**Proximity partners of TLE1 in human U2OS cells by BioID**

TLE1 is a Groucho-family transcriptional corepressor with a WD40-repeat domain. It was tested here as a candidate substrate adaptor (DCAF) for the CUL4–DDB1 ubiquitin ligase. Human U2OS osteosarcoma cells were engineered to express TLE1 fused to the promiscuous biotin ligase BirA*, or BirA* alone as a control, after doxycycline induction. Biotinylated proteins near the bait were captured on streptavidin beads and compared between the two lines.

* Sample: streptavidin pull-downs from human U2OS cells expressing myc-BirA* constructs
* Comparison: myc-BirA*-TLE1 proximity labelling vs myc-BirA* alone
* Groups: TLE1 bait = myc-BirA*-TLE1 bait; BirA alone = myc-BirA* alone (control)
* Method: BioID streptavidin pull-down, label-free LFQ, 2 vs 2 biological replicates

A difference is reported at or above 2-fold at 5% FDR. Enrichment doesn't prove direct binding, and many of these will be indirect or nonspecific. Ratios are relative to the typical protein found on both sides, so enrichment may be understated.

Of 462 proteins tested, 204 were enriched.

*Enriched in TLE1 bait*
* NCOR2 (Nuclear receptor corepressor 2); 380-fold, 2/2 agree
* GSE1 (Genetic suppressor element 1); 330-fold, 2/2 agree
* KNL1 (Outer kinetochore KNL1 complex subunit KNL1); 130-fold, 2/2 agree
* ARID1B (AT-rich interactive domain-containing protein 1B); 130-fold, 2/2 agree
* NCOR1 (Nuclear receptor corepressor 1); 100-fold, 2/2 agree
* BCL9 (B-cell CLL/lymphoma 9 protein); 67-fold, 2/2 agree
* ZNF609 (Zinc finger protein 609); 50-fold, 2/2 agree
* HIVEP1 (Zinc finger protein 40); 42-fold, 2/2 agree
* SON (Protein SON); 40-fold, 2/2 agree
* ZNF281 (Zinc finger protein 281); 40-fold, 2/2 agree
* ARID1A (AT-rich interactive domain-containing protein 1A); 37-fold, 2/2 agree
* QSER1 (Glutamine and serine rich 1); 34-fold, 2/2 agree
* TCF20 (Transcription factor 20); 27-fold, 2/2 agree
* BAZ2A (Bromodomain adjacent to zinc finger domain protein 2A); 24-fold, 2/2 agree
* INTS4 (Integrator complex subunit 4); 20-fold, 2/2 agree
* EP400 (E1A-binding protein p400); 20-fold, 2/2 agree
* SMARCA4 (SWI/SNF-related matrix-associated actin-dependent regulator of chromatin subfamily A member 4); 19-fold, 2/2 agree
* ZNF318 (Zinc finger protein 318); 18-fold, 2/2 agree
* MIDEAS (Mitotic deacetylase-associated SANT domain protein); 17-fold, 2/2 agree
* JUN (Transcription factor Jun); 17-fold, 2/2 agree
* GPATCH8 (G patch domain-containing protein 8); 16-fold, 2/2 agree
* RBM39 (RNA-binding protein 39); 13-fold, 2/2 agree
* YEATS2 (YEATS domain-containing protein 2); 12-fold, 2/2 agree
* H1-2 (Histone H1.2); 12-fold, 2/2 agree
* CHD7 (Chromodomain-helicase-DNA-binding protein 7); 11-fold, 2/2 agree
* SIX4 (Homeobox protein SIX4); 8.5-fold, 2/2 agree
* EMSY (BRCA2-interacting transcriptional repressor EMSY); 8.4-fold, 2/2 agree
* NUMA1 (Nuclear mitotic apparatus protein 1); 7.7-fold, 2/2 agree
* TPR (Nucleoprotein TPR); 7.5-fold, 2/2 agree
* SAP130 (Histone deacetylase complex subunit SAP130); 6.5-fold, 2/2 agree
* PRPF40A (Pre-mRNA-processing factor 40 homolog A); 6.3-fold, 2/2 agree
* CCAR1 (Cell division cycle and apoptosis regulator protein 1); 6.2-fold, 2/2 agree
* ZBTB21 (Zinc finger and BTB domain-containing protein 21); 6.2-fold, 2/2 agree
* NCOA6 (Nuclear receptor coactivator 6); 6.1-fold, 2/2 agree
* SCAF8 (SR-related and CTD-associated factor 8); 5.9-fold, 2/2 agree
* CDK12 (Cyclin-dependent kinase 12); 5.8-fold, 2/2 agree
* HSPA8 (Heat shock cognate 71 kDa protein); 5.5-fold, 2/2 agree
* MEF2D (Myocyte-specific enhancer factor 2D); 5.5-fold, 2/2 agree
* HNRNPF (Heterogeneous nuclear ribonucleoprotein F); 5.5-fold, 2/2 agree
* ACACA (Acetyl-CoA carboxylase 1); 5.2-fold, 2/2 agree
* NCOA2 (Nuclear receptor coactivator 2); 5-fold, 2/2 agree
* JMJD1C (Probable JmjC domain-containing histone demethylation protein 2C); 4.9-fold, 2/2 agree
* EYA3 (Protein phosphatase EYA3); 4.9-fold, 2/2 agree
* SF1 (Splicing factor 1); 4.9-fold, 2/2 agree
* CIC (Protein capicua homolog); 4.3-fold, 2/2 agree
* CPSF7 (Cleavage and polyadenylation specificity factor subunit 7); 4.2-fold, 2/2 agree
* ZC3H18 (Zinc finger CCCH domain-containing protein 18); 4-fold, 2/2 agree
* RPRD2 (Regulation of nuclear pre-mRNA domain-containing protein 2); 3.9-fold, 2/2 agree
* NUDT21 (Cleavage and polyadenylation specificity factor subunit 5); 3.8-fold, 2/2 agree
* KMT2A (Histone-lysine N-methyltransferase 2A); 3.7-fold, 2/2 agree
* ZNF148 (Zinc finger protein 148); 3.7-fold, 2/2 agree
* JUNB (Transcription factor JunB); 3.7-fold, 2/2 agree
* ZNF516 (Zinc finger protein 516); 3.6-fold, 2/2 agree
* SLU7 (Pre-mRNA-splicing factor SLU7); 3.5-fold, 2/2 agree
* RFX1 (MHC class II regulatory factor RFX1); 3.5-fold, 2/2 agree
* NR2C2 (Nuclear receptor subfamily 2 group C member 2); 3.5-fold, 2/2 agree
* CHD8 (Chromodomain-helicase-DNA-binding protein 8); 3.4-fold, 2/2 agree
* TFIP11 (Tuftelin-interacting protein 11); 3.4-fold, 2/2 agree
* YAP1 (Transcriptional coactivator YAP1); 3.3-fold, 2/2 agree
* MGA (MAX gene-associated protein); 3.3-fold, 2/2 agree
* HIVEP2 (Transcription factor HIVEP2); 3.3-fold, 2/2 agree
* MASTL (Serine/threonine-protein kinase greatwall); 3.2-fold, 2/2 agree
* CCNT1 (Cyclin-T1); 3.2-fold, 2/2 agree
* TASOR2 (Protein TASOR 2); 3.2-fold, 2/2 agree
* PRRC2B (Protein PRRC2B); 3-fold, 2/2 agree
* CCNK (Cyclin-K); 3-fold, 2/2 agree
* SUGP2 (SURP and G-patch domain-containing protein 2); 2.7-fold, 2/2 agree
* SMARCE1 (SWI/SNF-related matrix-associated actin-dependent regulator of chromatin subfamily E member 1); 2.7-fold, 2/2 agree
* LENG8 (Leukocyte receptor cluster member 8); 2.7-fold, 2/2 agree
* SIN3B (Paired amphipathic helix protein Sin3b); 2.7-fold, 2/2 agree
* RBM5 (RNA-binding protein 5); 2.7-fold, 2/2 agree
* RBM12 (RNA-binding protein 12); 2.7-fold, 2/2 agree
* UBC (Polyubiquitin-C); 2.6-fold, 2/2 agree
* PCF11 (Pre-mRNA cleavage complex 2 protein Pcf11); 2.6-fold, 2/2 agree
* GATAD2B (Transcriptional repressor p66-beta); 2.6-fold, 2/2 agree
* PHF3 (PHD finger protein 3); 2.6-fold, 2/2 agree
* CHERP (Calcium homeostasis endoplasmic reticulum protein); 2.6-fold, 2/2 agree
* YLPM1 (YLP motif-containing protein 1); 2.6-fold, 2/2 agree
* XAB2 (Pre-mRNA-splicing factor SYF1); 2.5-fold, 2/2 agree
* RBM10 (RNA-binding protein 10); 2.5-fold, 2/2 agree
* PC (Pyruvate carboxylase, mitochondrial); 2.4-fold, 2/2 agree
* ZNF384 (Zinc finger protein 384); 2.3-fold, 2/2 agree
* ACIN1 (Apoptotic chromatin condensation inducer in the nucleus); 2.3-fold, 2/2 agree
* TOX4 (TOX high mobility group box family member 4); 2.3-fold, 2/2 agree
* PRCC (Proline-rich protein PRCC); 2.2-fold, 2/2 agree
* PNN (Pinin); 2.2-fold, 2/2 agree
* HNRNPUL1 (Heterogeneous nuclear ribonucleoprotein U-like protein 1); 2.2-fold, 2/2 agree
* HSPA5 (Endoplasmic reticulum chaperone BiP); 2.2-fold, 2/2 agree
* BRIP1 (Fanconi anemia group J protein); 2.2-fold, 2/2 agree
* HNRNPM (Heterogeneous nuclear ribonucleoprotein M); 2.2-fold, 2/2 agree
* ZHX3 (Zinc fingers and homeoboxes protein 3); 2.2-fold, 2/2 agree
* RBM27 (RNA-binding protein 27); 2.2-fold, 2/2 agree
* FUBP1 (Far upstream element-binding protein 1); 2.1-fold, 2/2 agree
* ELF2 (ETS-related transcription factor Elf-2); 2.1-fold, 2/2 agree
* PCCA (Propionyl-CoA carboxylase alpha chain, mitochondrial); 2.1-fold, 2/2 agree
* FUS (RNA-binding protein FUS); 2.1-fold, 2/2 agree
* CRNKL1 (Crooked neck-like protein 1); 2.1-fold, 2/2 agree
* ZFR (Zinc finger RNA-binding protein); 2.1-fold, 2/2 agree
* DDX5 (Probable ATP-dependent RNA helicase DDX5); 2.1-fold, 2/2 agree
* GPKOW (G-patch domain and KOW motifs-containing protein); 2-fold, 2/2 agree
* AHCTF1 (Protein ELYS); 2-fold, 2/2 agree
* KDM3B (Lysine-specific demethylase 3B); 2-fold, 2/2 agree
* CCAR2 (Cell cycle and apoptosis regulator protein 2); 2-fold, 2/2 agree
* LIN54 (Protein lin-54 homolog); 2-fold, 2/2 agree
* SUGP1 (SURP and G-patch domain-containing protein 1); 2-fold, 2/2 agree

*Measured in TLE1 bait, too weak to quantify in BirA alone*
* TLE1 (Transducin-like enhancer protein 1); 2/2 replicates
* OGT (UDP-N-acetylglucosamine--peptide N-acetylglucosaminyltransferase 110 kDa subunit); 2/2 replicates
* RUNX1 (Runt-related transcription factor 1); 2/2 replicates
* SRSF3 (Serine/arginine-rich splicing factor 3); 2/2 replicates
* TLE3 (Transducin-like enhancer protein 3); 2/2 replicates
* H1-4/H1-3 (Histone H1.4); 2/2 replicates
* FBRS (Probable fibrosin-1); 2/2 replicates
* SRSF6 (Serine/arginine-rich splicing factor 6); 2/2 replicates
* AUTS2 (Autism susceptibility gene 2 protein); 2/2 replicates
* ZNF608 (Zinc finger protein 608); 2/2 replicates
* ZFHX3 (Zinc finger homeobox protein 3); 2/2 replicates
* SRRM2 (Serine/arginine repetitive matrix protein 2); 2/2 replicates
* BCOR (BCL-6 corepressor); 2/2 replicates
* HNRNPH1 (Heterogeneous nuclear ribonucleoprotein H); 2/2 replicates
* ATXN1L (Ataxin-1-like); 2/2 replicates
* SRSF7 (Serine/arginine-rich splicing factor 7); 2/2 replicates
* EGR1 (Early growth response protein 1); 2/2 replicates
* RNPS1 (RNA-binding protein with serine-rich domain 1); 2/2 replicates
* CSTF2T (Cleavage stimulation factor subunit 2 tau variant); 2/2 replicates
* PRR12 (Proline-rich protein 12); 2/2 replicates
* AKAP8 (A-kinase anchor protein 8); 2/2 replicates
* AHDC1 (Transcription factor Gibbin); 2/2 replicates
* SRSF1 (Serine/arginine-rich splicing factor 1); 2/2 replicates
* RERE (Arginine-glutamic acid dipeptide repeats protein); 2/2 replicates
* BRCA2 (Breast cancer type 2 susceptibility protein); 2/2 replicates
* NFIC (Nuclear factor 1 C-type); 2/2 replicates
* TCF7L2 (Transcription factor 7-like 2); 2/2 replicates
* RBM14 (RNA-binding protein 14); 2/2 replicates
* FBRSL1 (Fibrosin-1-like protein); 2/2 replicates
* NFIB (Nuclear factor 1 B-type); 2/2 replicates
* KMT2D (Histone-lysine N-methyltransferase 2D); 2/2 replicates
* SRSF2 (Serine/arginine-rich splicing factor 2); 2/2 replicates
* SRRM1 (Serine/arginine repetitive matrix protein 1); 2/2 replicates
* POM121 (Nuclear envelope pore membrane protein POM 121); 2/2 replicates
* RBM11 (Splicing regulator RBM11); 2/2 replicates
* C15orf39 (Uncharacterized protein C15orf39); 2/2 replicates
* TET2 (Methylcytosine dioxygenase TET2); 2/2 replicates
* TCF12 (Transcription factor 12); 2/2 replicates
* AKAP8L (A-kinase anchor protein 8-like); 2/2 replicates
* NCOA3 (Nuclear receptor coactivator 3); 2/2 replicates
* NCOA1 (Nuclear receptor coactivator 1); 2/2 replicates
* EP300 (Histone acetyltransferase p300); 2/2 replicates
* RBM4 (RNA-binding protein 4); 2/2 replicates
* DOT1L (Histone-lysine N-methyltransferase, H3 lysine-79 specific); 2/2 replicates
* TEAD1/TEAD3 (Transcriptional enhancer factor TEF-1); 2/2 replicates
* TAF15 (TATA-binding protein-associated factor 2N); 2/2 replicates
* ZNF703 (Zinc finger protein 703); 2/2 replicates
* FIGN (Fidgetin); 2/2 replicates
* CEBPB (CCAAT/enhancer-binding protein beta); 2/2 replicates
* VEZF1 (Vascular endothelial zinc finger 1); 2/2 replicates
* RBBP6 (E3 ubiquitin-protein ligase RBBP6); 2/2 replicates
* GPS2 (G protein pathway suppressor 2); 2/2 replicates
* TRPS1 (Zinc finger transcription factor Trps1); 2/2 replicates
* ZNF217 (Zinc finger protein 217); 2/2 replicates
* LUC7L2/LUC7L (Putative RNA-binding protein Luc7-like 2); 2/2 replicates
* ZBTB4 (Zinc finger and BTB domain-containing protein 4); 2/2 replicates
* TRA2B (Transformer-2 protein homolog beta); 2/2 replicates
* INTS10 (Integrator complex subunit 10); 2/2 replicates
* LDB1 (LIM domain-binding protein 1); 2/2 replicates
* NR0B1 (Nuclear receptor subfamily 0 group B member 1); 2/2 replicates
* RBBP8 (DNA endonuclease RBBP8); 2/2 replicates
* HNRNPH2 (Heterogeneous nuclear ribonucleoprotein H2); 2/2 replicates
* TNRC18 (Trinucleotide repeat-containing gene 18 protein); 2/2 replicates
* ZMIZ2 (Zinc finger MIZ domain-containing protein 2); 2/2 replicates
* CHD9 (Chromodomain-helicase-DNA-binding protein 9); 2/2 replicates
* CD2BP2 (CD2 antigen cytoplasmic tail-binding protein 2); 2/2 replicates
* ZDBF2 (DBF4-type zinc finger-containing protein 2); 2/2 replicates
* NKX2-5 (Homeobox protein Nkx-2.5); 2/2 replicates
* ATXN1 (Ataxin-1); 2/2 replicates
* CHD6 (Chromodomain-helicase-DNA-binding protein 6); 2/2 replicates
* CREBBP (CREB-binding protein); 2/2 replicates
* BCL11B (B-cell lymphoma/leukemia 11B); 2/2 replicates
* KHDC4 (KH homology domain-containing protein 4); 2/2 replicates
* ANKRD40 (Ankyrin repeat domain-containing protein 40); 2/2 replicates
* BCORL1 (BCL-6 corepressor-like protein 1); 2/2 replicates
* CRTC2 (CREB-regulated transcription coactivator 2); 2/2 replicates
* DVL1/DVL1P1 (Segment polarity protein dishevelled homolog DVL-1); 2/2 replicates
* PIAS1 (E3 SUMO-protein ligase PIAS1); 2/2 replicates
* LUC7L3 (Luc7-like protein 3); 2/2 replicates
* PREX1 (Phosphatidylinositol 3,4,5-trisphosphate-dependent Rac exchanger 1 protein); 2/2 replicates
* PYGO2 (Pygopus homolog 2); 2/2 replicates
* UBN2 (Ubinuclein-2); 2/2 replicates
* MSRB3 (Methionine-R-sulfoxide reductase B3); 2/2 replicates
* SALL1 (Sal-like protein 1); 2/2 replicates
* MNT (Max-binding protein MNT); 2/2 replicates
* NAB2 (NGFI-A-binding protein 2); 2/2 replicates
* FAM83H (Protein FAM83H); 2/2 replicates
* CUX1 (Protein CASP); 2/2 replicates
* ETV6 (Transcription factor ETV6); 2/2 replicates
* HDAC7 (Histone deacetylase 7); 2/2 replicates
* ASXL2 (Putative Polycomb group protein ASXL2); 2/2 replicates
* HOXC13 (Homeobox protein Hox-C13); 2/2 replicates
* TRA2A (Transformer-2 protein homolog alpha); 2/2 replicates
* PROSER1 (Proline and serine-rich protein 1); 2/2 replicates
* FOSL1 (Fos-related antigen 1); 2/2 replicates
* GPATCH1 (G patch domain-containing protein 1); 2/2 replicates
* CLOCK (Circadian locomoter output cycles protein kaput); 2/2 replicates
* MBNL1/MBNL2 (Muscleblind-like protein 1); 2/2 replicates
* ZFHX4 (Zinc finger homeobox protein 4); 2/2 replicates

The most enriched proteins are nuclear transcriptional regulators: the corepressors NCOR1 and NCOR2, the SWI/SNF subunits ARID1A, ARID1B and SMARCA4, and the transcription factors RUNX1, TCF12 and JUN, along with HDAC7. RUNX factors and HDACs are classical Groucho/TLE partners. TLE3 is detected only with the TLE1 bait, consistent with TLE family members forming oligomers, and proximity labelling reports neighbours rather than direct binding partners.